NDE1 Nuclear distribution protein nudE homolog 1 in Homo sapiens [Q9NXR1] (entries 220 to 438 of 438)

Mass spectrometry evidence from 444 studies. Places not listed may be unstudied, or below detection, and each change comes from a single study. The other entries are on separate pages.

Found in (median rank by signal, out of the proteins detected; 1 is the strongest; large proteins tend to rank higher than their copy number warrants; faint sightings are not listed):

patient-derived tumoroids — #3800 of 6600 (1 study)
CD4+CCR6- T cells — #3300 of 5000 (1 study)
neural stem cells — #4300 of 8400 (2 studies, 4200 to 4500)
fibroblasts (Homo sapiens with Murine respirovirus) — #4100 of 7300 (1 study)
HT-1080 cells — #4400 of 8500 (2 studies, 3300 to 5500)
dermal microvascular endothelial cells — #3900 of 6700 (2 studies, 3300 to 4500)
microglia — #4100 of 7200 (1 study)
luminal progenitor cells — #3700 of 5800 (1 study)
DAOY cells — #4000 of 7000 (1 study)
A2780 cells — #4200 of 7600 (2 studies, 3900 to 4400)
HPAF-II cells — #3400 of 4900 (1 study)
HPAC cells — #3800 of 6100 (1 study)
THP-1 cells — #3800 of 6100 (5 studies, 840 to 4700)
HUVEC-CS cells — #3700 of 5900 (1 study)
MCF-7 cells — #4200 of 7600 (10 studies, middle half 3600 to 4600)
fibroblasts — #4200 of 7500 (2 studies, 4000 to 4400)
A549 cells — #4200 of 7500 (14 studies, middle half 3500 to 5000)
DKFZ-BT66 cells — #3700 of 5700 (1 study)
lung adenocarcinoma cells — #4100 of 7100 (2 studies, 3400 to 4900)
KM12 cells — #4000 of 6700 (1 study)
N/TERT-1 keratinocytes — #4100 of 6900 (1 study)
monocyte-derived macrophages — #3800 of 5800 (2 studies, 3600 to 3900)
NCI-H2030 cells — #3900 of 6200 (1 study)
iPSC-derived macrophages — #3600 of 5300 (1 study)
HMC3 cells — #4400 of 8100 (2 studies, 4000 to 4800)
OPM-2 cells — #4500 of 8100 (1 study)
OV81.2 cells — #4200 of 7200 (1 study)
aortic endothelial cells — #4600 of 8600 (1 study)
brain endothelial cells — #4600 of 8500 (1 study)
umbilical vein endothelial cells — #3900 of 5900 (2 studies, 3200 to 4500)
LS180 cells — #5200 of 11000 (1 study)
CD8+ CAR-T cells — #4000 of 6400 (1 study)
lung endothelial cells — #4600 of 8500 (1 study)
A549 cells (Homo sapiens with Simian adenovirus Y25 with Severe acute respiratory syndrome coronavirus 2) — #4000 of 6400 (1 study)
heart left ventricle — #4100 of 6800 (2 studies, 3700 to 4600)
colon organoids — #4400 of 7500 (1 study)
VL-17A cells — #4000 of 6100 (1 study)
Caco-2 cells (Homo sapiens with Severe acute respiratory syndrome coronavirus 2) — #4000 of 6100 (2 studies, 3300 to 4600)
Calu-3 cells (Homo sapiens with Severe acute respiratory syndrome coronavirus 2) — #4400 of 7400 (3 studies, 3600 to 5200)
gastric cancer cell lines — #4400 of 7500 (1 study)
LGG275 astrocytoma cells — #3700 of 5300 (1 study)
MCF10A cells — #4400 of 7300 (4 studies, 3700 to 5000)
HAP1 cells — #4300 of 7100 (7 studies, 2900 to 4900)
lentoid bodies — #4800 of 8700 (1 study)
tumor — #4000 of 6200 (1 study)
kidney endothelial cells — #4700 of 8500 (1 study)
Ewing sarcoma cells — #4400 of 7300 (1 study)
NCI-H660 cells — #5000 of 9500 (1 study)
LS1034 cells — #4600 of 7900 (1 study)
colon goblet cells — #4200 of 6800 (1 study)
MelJuSo cells — #4200 of 6700 (1 study)
THP-1 macrophages (Homo sapiens with Vaccinia virus) — #4400 of 7200 (1 study)
TIG-3 cells — #4200 of 6700 (1 study)
embryonic stem cells — #4900 of 9000 (3 studies, 4800 to 5000)
SEM cells — #4700 of 8100 (1 study)
pancreatic tumor — #4700 of 8200 (2 studies, 4300 to 5100)
skin fibroblasts — #4500 of 7300 (2 studies, 3100 to 5800)
ovarian tumor — #4500 of 7300 (1 study)
urothelial cells (Homo sapiens with BK polyomavirus) — #4600 of 7500 (1 study)
transplanted colon organoids — #4300 of 6700 (1 study)
Huh7 cells — #4700 of 7900 (6 studies, 3400 to 5700)
pericytes (Homo sapiens with Severe acute respiratory syndrome coronavirus 2) — #4300 of 6500 (1 study)
medulloblastoma — #4500 of 7200 (1 study)
Huh7 cells (Homo sapiens with SARS coronavirus) — #4300 of 6500 (1 study)
urothelial cells — #4600 of 7500 (1 study)
adrenal gland — #4200 of 6300 (1 study)
cultured cancer cells — #4900 of 8300 (1 study)
A549 cells (Homo sapiens with Influenza A virus) — #5100 of 8800 (2 studies, 4400 to 5800)
BT-474 cells — #4200 of 6100 (3 studies, 2600 to 5300)
hepatic stellate cells — #4400 of 6400 (1 study)
iPSC-derived cardiomyocytes — #5000 of 8600 (2 studies, 3600 to 6500)
pericytes (Homo sapiens with Human immunodeficiency virus 1 with Severe acute respiratory syndrome coronavirus 2) — #4400 of 6500 (1 study)
cardiac endothelial cells — #5000 of 8400 (1 study)
NCI-H929 cells — #5100 of 8500 (1 study)
liver sinusoidal endothelial cells — #4500 of 6800 (1 study)
Ramos cells — #4500 of 6600 (1 study)
BLM cells — #4900 of 7700 (1 study)
NCI-H1975 cells — #4900 of 7900 (1 study)
trophectoderm-like cells — #5200 of 8600 (1 study)
SKOV3-IP1 cells — #4400 of 6300 (1 study)
retinal pigment epithelium — #4700 of 7100 (1 study)
Calu-3 cells — #4800 of 7400 (2 studies, 4500 to 5100)
A431 cells — #5000 of 8000 (2 studies, 4800 to 5200)
iPSC-derived neural cells — #5100 of 8300 (1 study)
A549-hACE2 cells (Homo sapiens with Severe acute respiratory syndrome coronavirus 2) — #4600 of 6700 (1 study)
liver endothelial cells — #5200 of 8400 (1 study)
iPSC-derived neuronal cells — #5000 of 7600 (1 study)
induced pluripotent stem cells — #5100 of 7900 (7 studies, 2300 to 6000)
Huh7 cells (Homo sapiens with MERS coronavirus) — #4700 of 6900 (1 study)
breast — #4900 of 7300 (1 study)
cholangiocytes — #5000 of 7500 (1 study)
LP-1 cells — #5200 of 8100 (1 study)
lung — #5800 of 9800 (2 studies, 5600 to 5900)
LNCaP cells — #5500 of 8800 (1 study)
Flp-In 293 cells — #5200 of 7700 (1 study)
cancer cell lines — #5100 of 7300 (1 study)
colorectal tumor — #6000 of 10000 (1 study)
blood outgrowth endothelial cells — #5600 of 8300 (1 study)
SK-MEL-147 cells — #5500 of 8000 (1 study)
mammary xenograft tumor (Homo sapiens with Mus musculus) — #5700 of 8300 (1 study)
endothelial colony forming cells — #5700 of 8300 (1 study)
SW1463 cells — #5900 of 8600 (1 study)
Merkel cell carcinoma xenograft tumor (Homo sapiens with Mus musculus) — #6800 of 11000 (1 study)
kidney tubular epithelial cells — #6400 of 9200 (1 study)

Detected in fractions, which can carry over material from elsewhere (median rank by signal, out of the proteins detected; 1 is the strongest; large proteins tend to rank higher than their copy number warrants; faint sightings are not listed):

KE-37 cells, centrosomes — #410 of 3000 (1 study)
brain white matter, myelin — #1300 of 4600 (1 study)

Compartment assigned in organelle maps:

nucleus — U2OS cells

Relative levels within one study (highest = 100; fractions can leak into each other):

SD-1 cells 100, KG-1a cells 65, PL-21 cells 55, SKM-1 cells 50, down to Kasumi-1 cells 10
SK-MEL-1 cells 100, SH-4 cells 49, A375 cells 39, SK-MEL-3 cells 28, down to G-361 cells 19
CAL-33 cells 100, Jurkat cells 72, HEK293T cells 42, SK-N-AS cells 42
SNU-387 cells 100, PH5CH hepatocytes 89, Hep3B cells 59, HLE cells 59, down to HuH-1 cells 16
SK-MEL-2 cells 100, NCI-H2030 cells 84, LPS141 cells 80, A431 cells 67, down to SK-MEL-147 cells 42
AsPC-1 cells 100, PANC-1 cells 51, SW1990 cells 43, MIA PaCa-2 cells 40, down to Panc 10.05 cells 9
SNU-387 cells 100, PH5CH-LTm cells 97, PH5CH cells 90, PH5CM-LTb1 cells 73, down to HuH-1 cells 16
fractions of HEK293T cells: SEC61b-positive ER membrane vesicles 100, microsomes 38, whole 29

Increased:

SARS-CoV-2 infection vs mock — primary human brain astrocytes cultured from healthy cortical tissue — 2.6x (n=3)
HIV-1 and SARS-CoV-2 co-infection vs mock — primary human brain astrocytes cultured from healthy cortical tissue — 1.9x (n=3)
24 h after induction vs uninduced, both DMSO vehicle — chromatin fraction of human BLaER1 cells — 2.4x (n=3)
passage 0 vs day 17 of differentiation — human induced pluripotent stem cells differentiated into keratinocytes in culture — 1.6x (n=5)
prostratin vs untreated — human U1 promonocytic cells latently infected with HIV-1 — 1.3x (n=3)

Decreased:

22Rv1 prostate cancer cells vs benign RWPE-1 cells, both in MEM — human 22Rv1 prostate cancer cells vs human RWPE-1 benign prostate epithelial cells — 2.2x (n=3)
auranofin vs untreated control — human A375 melanoma cells — 2.9x (n=3)
riboflavin-deficient vs 1 µM riboflavin medium, 144 h — human A375 melanoma cells — 2x (n=5)
dexamethasone (1 µM, 48 h) vs untreated — human A549 lung adenocarcinoma cells — 3.3x (n=4)
prototypic OROV BeAn infection vs mock — brain organoids derived from human induced pluripotent stem cells — 2.1x (n=3)
novel reassortant OROV infection vs mock — brain organoids derived from human induced pluripotent stem cells — 2x (n=3)
20 µM E2 vs untreated — human BT474 breast cancer cells — 1.6x (n=4)
tazemetostat vs DMSO, wild-type HIV-1 infection — human CD4+ T cells infected in vitro with wild-type HIV-1 — 1.7x (n=6)
neurons vs neural progenitor cells — cortical neurons differentiated from human induced pluripotent stem cells vs neural progenitor cells differentiated from human induced pluripotent stem cells — 2.8x (n=6)
cortical organoids (BrainPhys medium) vs undifferentiated iPSCs — 10-week cortical organoids differentiated from human induced pluripotent stem cells vs human induced pluripotent stem cells (UCLiOO017-A-1 line) — 1.7x (n=3)
covalent PIN1 inhibitor CL41 vs DMSO — cultured human cells — 1.4x (n=2)
conversion into adipocyte-like cells vs non-converted fibroblasts — normal human dermal fibroblasts cultured in vitro — 7.8x (n=6)
gefitinib-resistant HCC827/GR vs parental HCC827 — human HCC827 lung adenocarcinoma cells — 2.3x (n=3)
BI03058451 (1 µM, 24 h) vs DMSO — human HEK293 cells — 1.3x (n=3)
CC-885 (1 µM, 24 h) vs DMSO — human HEK293 cells — 1.3x (n=3)
CD44 siRNA knockdown vs control — human Hs578T breast cancer cells — 1.3x (n=3)
replicative senescent vs proliferative, both ATP-supplemented — NP-40-soluble fraction of human IMR90 lung fibroblasts — 1.6x (n=4)
replicative senescent vs proliferative — total lysate of human IMR90 lung fibroblasts — 1.5x (n=4)
Inflachromene (5 days) vs untreated — proliferative early-passage human IMR90 lung fibroblasts — 2.3x (n=3)
hydrogen peroxide (2 h, lysed 24 h later) vs untreated — proliferative early-passage human IMR90 lung fibroblasts — 2x (n=3)
day 1 vs day 0 of neuronal differentiation — H9 human embryonic stem cells differentiating into induced neurons by NGN2 induction — 1.5x (n=2)
day 4 vs day 0 of neuronal differentiation — H9 human embryonic stem cells differentiating into induced neurons by NGN2 induction — 1.5x (n=2)
day 8 vs day 0 of neuronal differentiation — H9 human embryonic stem cells differentiating into induced neurons by NGN2 induction — 1.4x (n=2)
day 7 of neuronal induction vs undifferentiated iPSCs — human iPSC-derived cells carrying doxycycline-inducible NGN2, cultured feeder-free — 6.4x (n=3)
day 14 of neuronal induction vs undifferentiated iPSCs — human iPSC-derived cells carrying doxycycline-inducible NGN2, cultured feeder-free — 2.3x (n=3)
iPSC 201B7 vs parental dermal fibroblasts — human induced pluripotent stem cells 201B7 vs human dermal fibroblasts HDF1388 in culture — 1.7x (n=3)
day 3 of neuronal differentiation vs undifferentiated iPSCs — human KOLF2.1J iPSCs differentiated into neurons in culture — 1.6x (n=5)
day 4 of differentiation vs day 0 iPSCs — human Ff-I01 iPSCs differentiated into hepatocyte-like cells in 2D culture — 1.7x (n=2)
day 7 of differentiation vs day 0 iPSCs — human Ff-I01 iPSCs differentiated into hepatocyte-like cells in 2D culture — 1.7x (n=3)
day 9 of differentiation vs day 0 iPSCs — human Ff-I01 iPSCs differentiated into hepatocyte-like cells in 2D culture — 1.7x (n=3)
day 11 of differentiation vs day 0 iPSCs — human Ff-I01 iPSCs differentiated into hepatocyte-like cells in 2D culture — 1.6x (n=3)
day 21 of differentiation vs day 0 iPSCs — human Ff-I01 iPSCs differentiated into hepatocyte-like cells in 2D culture — 1.6x (n=3)
chronic BRAF-inhibitor resistant vs parental, both DMSO-treated — human K029A melanoma cells — 1.8x (n=3)
imatinib-resistant ImR vs parental K562, both drug-free — human K562 chronic myeloid leukemia cells and their imatinib-resistant derivative ImR — 1.4x (n=4)
differentiation day 1 (24 h) vs proliferating myoblasts (day -1) — immortalized human KM155C25 skeletal muscle satellite cells — 1.3x (n=3)
differentiation day 2 (48 h) vs proliferating myoblasts (day -1) — immortalized human KM155C25 skeletal muscle satellite cells — 1.4x (n=3)
differentiation day 3 (72 h) vs proliferating myoblasts (day -1) — immortalized human KM155C25 skeletal muscle satellite cells — 1.5x (n=3)
differentiation day 4 (96 h) vs proliferating myoblasts (day -1) — immortalized human KM155C25 skeletal muscle satellite cells — 1.5x (n=3)
LNCaP prostate cancer cells vs benign RWPE-1 cells, both in MEM — human LNCaP prostate cancer cells vs human RWPE-1 benign prostate epithelial cells — 4.2x (n=3)
stimulation (anti-CD3/CD28, IL-12, IL-18, 18 h) vs IL-2 only — IL-2 expanded human MAIT cells isolated from blood and cultured — 1.5x (n=4)
JPH203 vs untreated — human MIA PaCa-2 pancreatic cancer cells — 1.4x (n=3)
IFN-γ (48 h) vs no IFN-γ, both with PTP4A1 siRNA — human NCI-H1944 lung adenocarcinoma cells — 1.4x (n=3)
5 uM brequinar (24 h) vs DMSO — human PaTu-8988T pancreatic cancer cells — 1.4x (n=3)
compound T (48 h) vs DMSO — human PC3 cells — 1.5x (n=3)
day 3 vs day 0 of neuronal induction, 3D culture — human ReNcell neural stem cells differentiated into neurons — 1.7x (n=2)
day 8 vs day 0 of neuronal induction, 3D culture — human ReNcell neural stem cells differentiated into neurons — 2.1x (n=2)
day 18 vs day 0 of neuronal induction, 3D culture — human ReNcell neural stem cells differentiated into neurons — 2.5x (n=2)
differentiation for 10 days vs undifferentiated, wild type — human SH-SY5Y neuroblastoma cells — 1.9x (n=3)
7 days after wounding vs 1 day after wounding — full-thickness skin biopsies from leg wounds of healthy older adults — 1.3x (n=14)
Semliki Forest virus infection vs mock — human THP-1 cells — 2.2x (n=4)
MVA infection (12 h) vs mock-infected (12 h) — PMA-differentiated human THP-1 macrophages — 1.4x (n=2)
MVA infection with cytosine arabinoside (12 h) vs mock-infected (12 h) — PMA-differentiated human THP-1 macrophages — 1.3x (n=2)
DON vs untreated — human U937 promonocytic cells — 1.3x (n=3)
TBXT-inhibiting DARPin D4 vs control DARPin E3_5, both with non-targeting sgRNA — human UM-Chor1 chordoma cells expressing Cas9 — 3x (n=3)
TBXT-inhibiting DARPin D4 vs control DARPin E3_5, both with IGFBP3 knockout — human UM-Chor1 chordoma cells expressing Cas9 — 3.1x (n=3)
aging vs control — human WI-38 fibroblast cells — 1.4x

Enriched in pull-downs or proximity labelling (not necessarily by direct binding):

3xFLAG-AMBRA1 pull-down vs 3xFLAG alone — anti-FLAG pull-downs from human BT-12 atypical teratoid rhabdoid tumor cells — quantified only in BT12 AMBRA1 (n=5)
nsp1-BioID2 pull-down vs BioID2-HA control pull-down — streptavidin pull-downs of biotinylated proteins from human HEK293 cells expressing BioID2 fusions — quantified only in nsp1-BioID2 (n=2)
anti-GFP vs anti-IgG pull-down, cells expressing GFP-SPP — immunoprecipitates from human HEK293T cells — quantified only in anti-GFP, GFP-SPP (n=3)
anti-GFP vs anti-IgG pull-down, cells expressing mRFP-Q74 and GFP — immunoprecipitates from human HEK293T cells — quantified only in anti-GFP, Q74+GFP (n=3)
anti-GFP vs anti-IgG pull-down, cells expressing mRFP-Q74 and GFP-SPP — immunoprecipitates from human HEK293T cells — quantified only in anti-GFP, Q74+SPP (n=3)

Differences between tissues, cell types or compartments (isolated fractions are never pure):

fibroblasts vs iPSCs — Homo sapiens — 1.4x higher (n=3)
foreskin fibroblasts vs HS980 embryonic stem cells — Homo sapiens — 1.4x higher (n=3)
nuclear fraction vs cytoplasmic fraction — Homo sapiens HEK293F cells — 1.9x lower (n=4)
microsomes vs cell lysate — human HEK293T cells expressing cleavable epitope-tagged REEP5 — 1.4x higher (n=3)
HepG2 cells vs PH5CH hepatocytes — Homo sapiens — 2.2x lower (n=3)
HLE cells vs PH5CH hepatocytes — Homo sapiens — 1.5x lower (n=3)

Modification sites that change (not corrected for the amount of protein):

S211 phosphorylation (Q9NXR1): 10% serum (10 min) vs untreated — human HaCaT cells — 2.6x lower (n=4)
S211 phosphorylation (Q9NXR1): cisplatin for 24 h vs untreated, V5 control cells — human OVCAR5 ovarian cancer cells — 1.9x higher (n=4)
S211 phosphorylation (Q9NXR1): cisplatin for 24 h vs untreated, V5-CT45 cells — human OVCAR5 ovarian cancer cells — 2x higher (n=4)
S211 phosphorylation (Q9NXR1): DYRK1A(WT)-SFB overexpression vs parental — human RPE-1 retinal pigment epithelial cells — 1.6x lower (n=4)
S211 phosphorylation (Q9NXR1): kinase-dead DYRK1A(K188R)-SFB vs wild-type DYRK1A-SFB overexpression — human RPE-1 retinal pigment epithelial cells — 1.5x higher (n=4)
S211 phosphorylation (Q9NXR1): LB-100 (4 µM, 12 h) vs untreated — human SW-480 colorectal adenocarcinoma cells — 2.1x higher (n=4)
S239 phosphorylation (Q9NXR1): DYRK1A(WT)-SFB overexpression vs parental — human RPE-1 retinal pigment epithelial cells — 1.5x lower (n=4)
S239 phosphorylation (Q9NXR1): kinase-dead DYRK1A(K188R)-SFB vs wild-type DYRK1A-SFB overexpression — human RPE-1 retinal pigment epithelial cells — 1.4x higher (n=4)
S282 phosphorylation (Q9NXR1): orthochromatic stage vs polychromatophilic stage — FACS-sorted erythroid cells from in vitro differentiation of human CD34+ hematopoietic stem and progenitor cells — 4.6x lower (n=4)
S282 phosphorylation (Q9NXR1): Salmonella infection (30 min) vs uninfected — human HCT116 cells — 2.5x lower (n=3)
S282 phosphorylation (Q9NXR1): MRTX1257 (24 h) vs DMSO — human MIA PaCa-2 pancreatic cancer cells — 1.7x lower (n=4)
S282 phosphorylation (Q9NXR1): copanlisib plus subasumstat (24 h) vs vehicle control (24 h) — human pancreatic ductal adenocarcinoma cells — 2.2x lower (n=3)
S282 phosphorylation (Q9NXR1): DYRK1B-SFB overexpression (doxycycline, 36 h) vs DYRK1B control line — human RPE1 epithelial cells — 3.8x lower (n=2)
S282 phosphorylation (Q9NXR1): DYRK1A(WT)-SFB overexpression vs parental — human RPE-1 retinal pigment epithelial cells — 2.7x lower (n=4)
S282 phosphorylation (Q9NXR1): kinase-dead DYRK1A(K188R)-SFB vs wild-type DYRK1A-SFB overexpression — human RPE-1 retinal pigment epithelial cells — 2.7x higher (n=4)
S282 phosphorylation (Q9NXR1): LB-100 (4 µM, 12 h) vs untreated — human SW-480 colorectal adenocarcinoma cells — 1.9x higher (n=4)
S282 phosphorylation (Q9NXR1): 10 µM ALGERNON (72 h) vs untreated — human U251 glioblastoma cells — 1.8x higher (n=4)
S282 phosphorylation (Q9NXR1): ionizing irradiation vs untreated, RNA-Bee lysis — human U2OS osteosarcoma cells — 1.9x lower (n=3)
S306 phosphorylation (Q9NXR1): MRTX1257 (24 h) vs DMSO — human NCI-H358 lung cancer cells — 1.4x lower (n=4)
S306 phosphorylation (Q9NXR1): 10% serum (10 min) vs untreated — human HaCaT cells — 1.7x higher (n=4)
S306 phosphorylation (Q9NXR1): 10% serum (10 min) vs untreated — human ML-1 cells — 1.7x higher (n=4)
S306 phosphorylation (Q9NXR1): differentiated adipocytes (solvent) vs preadipocytes — differentiated human SGBS adipocytes at day 12 vs human SGBS preadipocytes — 2.5x lower (n=4)
S307 phosphorylation (Q9NXR1): USP7 inhibitor (4 h) vs untreated — human retinal pigment epithelial cells — 1.4x higher (n=2)
S307 phosphorylation (Q9NXR1): okadaic acid vs untreated — human retinal pigment epithelial cells — 1.8x higher (n=3)
T215 phosphorylation (Q9NXR1): 10% serum (10 min) vs untreated — human cardiac myocytes (HCM) in culture — 7x lower (n=4)
T228 phosphorylation (Q9NXR1): 30 min anti-IgM stimulation vs unstimulated, both with DMSO solvent — human BL-2 Burkitt lymphoma cells — 2.3x lower (n=2)
T228 phosphorylation (Q9NXR1): 10% serum (10 min) vs untreated — human cardiac myocytes (HCM) in culture — 26x lower (n=4)
T243 phosphorylation (Q9NXR1): cisplatin for 24 h vs untreated, V5-CT45 cells — human OVCAR5 ovarian cancer cells — quantified only in CT45 cisplatin 24h (n=4)
T243 and/or T246 phosphorylation (Q9NXR1): CT45 siRNA vs control siRNA, carboplatin — human 59M ovarian cancer cells — 2.3x higher (n=4)
T246 phosphorylation (Q9NXR1): cisplatin for 24 h vs untreated, V5 control cells — human OVCAR5 ovarian cancer cells — 3.5x higher (n=4)
T246 phosphorylation (Q9NXR1): cisplatin for 24 h vs untreated, V5-CT45 cells — human OVCAR5 ovarian cancer cells — quantified only in CT45 cisplatin 24h (n=4)
T246 phosphorylation (Q9NXR1): 10 µM ALGERNON (72 h) vs untreated — human U251 glioblastoma cells — 2.2x higher (n=4)